MTP12 (Metal tolerance protein 12), Arabidopsis thaliana [Q9SI03]

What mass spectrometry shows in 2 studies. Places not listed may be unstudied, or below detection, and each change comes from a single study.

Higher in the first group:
  leaves of 28-day-old Arabidopsis thaliana plants | pNHP1 line vs wild type | 1.9× (n=3)
  leaves of 28-day-old Arabidopsis thaliana plants | pNHP2 line vs wild type | 1.6× (n=3)

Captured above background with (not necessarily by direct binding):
  click-enriched newly synthesized proteins from Arabidopsis thaliana seedlings | AHA-labelled click enrichment vs no-AHA control | 3.4× (n=4)